# Homo sapiens KCTD8 – BTB/POZ domain-containing protein KCTD8

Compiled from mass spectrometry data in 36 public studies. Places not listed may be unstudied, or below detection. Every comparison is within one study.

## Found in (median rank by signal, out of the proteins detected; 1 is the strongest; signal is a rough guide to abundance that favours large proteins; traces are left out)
* pancreatic islets: rank 730 of 6900 (1 study)
* aortic smooth muscle cells: rank 650 of 5300 (1 study)
* middle temporal gyrus: rank 710 of 3200 (1 study)
* Purkinje cells: rank 730 of 3400 (1 study)
* sensorimotor cortex: rank 820 of 3200 (1 study)
* exocrine pancreas: rank 1300 of 6700 (1 study)
* placenta: rank 970 of 2500 (1 study)
* cerebellum: rank 1500 of 3700 (5 studies, 1400 to 2100)
* prefrontal cortex: rank 2500 of 8500 (1 study)
* temporal cortex: rank 2000 of 4800 (2 studies, 1700 to 2200)
* CA1 region of hippocampus: rank 2100 of 5300 (1 study)
* perirhinal cortex: rank 2000 of 4900 (1 study)
* entorhinal cortex: rank 2100 of 4800 (1 study)
* frontal cortex: rank 2300 of 5500 (2 studies, 2100 to 2500)
* induced neurons: rank 2600 of 6700 (2 studies, 1800 to 3400)
* cerebral cortex: rank 2400 of 5600 (3 studies, 2400 to 3200)
* hippocampus: rank 2400 of 5000 (2 studies)
* iPSC-derived dopaminergic neurons: rank 3500 of 8800 (1 study)
* iPSC-derived cortical neurons: rank 2700 of 4600 (1 study)
* substantia nigra: rank 2900 of 5200 (1 study)
* white matter: rank 3300 of 6900 (1 study)
* premotor cortex: rank 2600 of 3700 (1 study)
* iPSC-derived neurons: rank 3700 of 7600 (2 studies, 2100 to 5300)

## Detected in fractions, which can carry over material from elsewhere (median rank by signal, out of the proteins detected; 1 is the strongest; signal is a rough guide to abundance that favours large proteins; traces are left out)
* angular gyrus, sarkosyl-insoluble fraction: rank 1900 of 7500 (1 study)

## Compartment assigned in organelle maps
* nucleus (UniProt gives presynaptic cell membrane and postsynaptic cell membrane): NCI-H727 cells

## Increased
* Ngn2-induced neurons (18 days) vs hiPSCs — human hiPSC-derived Ngn2-induced neurons vs human hiPSCs — 4.1-fold (n=2)
* day 1 vs day 0 of neuronal differentiation — H9 human embryonic stem cells differentiating into induced neurons by NGN2 induction — 2.7-fold (n=2)
* day 2 vs day 0 of neuronal differentiation — H9 human embryonic stem cells differentiating into induced neurons by NGN2 induction — 6.3-fold (n=2)
* day 4 vs day 0 of neuronal differentiation — H9 human embryonic stem cells differentiating into induced neurons by NGN2 induction — 5.9-fold (n=2)
* day 6 vs day 0 of neuronal differentiation — H9 human embryonic stem cells differentiating into induced neurons by NGN2 induction — 4.7-fold (n=2); this study has 5 more such comparisons
* day 5 vs day 3 of doxycycline-induced NGN3 differentiation — human NGN3-inducible iPSC-derived neurons (NGN3m line) differentiated in culture — 1.6-fold (n=3)

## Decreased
* HTT antisense oligonucleotide vs non-targeting control antisense oligonucleotide — human iPSC-derived cortical neurons — 6.2-fold (n=5)

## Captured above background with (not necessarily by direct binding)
* VPS72 antibody IP vs GFP antibody IP — native mononucleosome chromatin immunoprecipitates from human HEK293T cells — quantified only in VPS72 IP (n=2)

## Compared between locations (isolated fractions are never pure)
* density fraction 7 (mitochondria-enriched EVs) vs fraction 4 (endo-lysosomal-enriched EVs) — extracellular vesicles isolated by density gradient from postmortem brain tissue of individuals with Alzheimer's disease — 2.2-fold lower (n=8)
* density fraction 8 vs fraction 1 — extracellular vesicles isolated by density gradient from postmortem brain tissue of individuals with Alzheimer's disease — 2.5-fold lower (n=5)
* islets vs exocrine tissue, non-pregnant — Homo sapiens — 1.8-fold higher (n=6)

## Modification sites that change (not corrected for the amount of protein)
* S410 phosphorylation (Q6ZWB6): DYRK1B-SFB overexpression (doxycycline, 36 h) vs DYRK1B control line — human RPE1 epithelial cells — 4.3-fold higher (n=2)
* S410 phosphorylation (Q6ZWB6): 4 days vs 0 min of differentiation — human pluripotent stem cells differentiating into cerebral organoids — 1.5-fold lower (n=4)
* S410 phosphorylation (Q6ZWB6): 8 days vs 0 min of differentiation — human pluripotent stem cells differentiating into cerebral organoids — 1.4-fold lower (n=4)